**BEST:GH09393 (UDP-glucuronosyltransferase) in Drosophila melanogaster**

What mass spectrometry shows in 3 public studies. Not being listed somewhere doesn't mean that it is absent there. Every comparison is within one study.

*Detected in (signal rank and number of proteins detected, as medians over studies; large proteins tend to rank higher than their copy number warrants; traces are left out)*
  head  no. 1800 of 5300 (1 study)
  midgut  no. 1200 of 2400 (1 study)

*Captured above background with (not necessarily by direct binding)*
  NeutrAvidin pull-downs of biotinylated proteins from fat body of non-ablated Drosophila melanogaster larvae, sampled at the 0 h time point; Golgi Mgat2-TurboID vs lacZ without TurboID: quantified only in Golgi Mgat2-TurboID (n=3)
  NeutrAvidin pull-downs of biotinylated proteins from fat body of non-ablated Drosophila melanogaster larvae, sampled at the 6 h time point; Golgi Mgat2-TurboID vs lacZ without TurboID: quantified only in Golgi Mgat2-TurboID (n=3)